## MSMEG_4330 (Short chain dehydrogenase), Mycolicibacterium smegmatis

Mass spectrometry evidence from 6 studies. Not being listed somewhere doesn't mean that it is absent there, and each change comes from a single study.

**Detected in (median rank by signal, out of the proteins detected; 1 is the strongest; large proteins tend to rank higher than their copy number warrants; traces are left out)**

• cultured cells	rank 1200 of 3200 (6 studies, 690 to 1900)

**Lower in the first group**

• ΔaltRP deletion vs ΔaltRP complemented with the altRP operon, zinc-limited [cell lysates of Mycolicibacterium smegmatis mc2155 cultured in Sauton's medium without zinc supplementation]: 2.1x (n=5)
• ΔaltRP deletion vs ΔaltRP complemented with the altRP operon, zinc-limited [ribosomes purified by sucrose cushion from Mycolicibacterium smegmatis mc2155 cultured in Sauton's medium without zinc supplementation]: quantified only in complemented (n=5)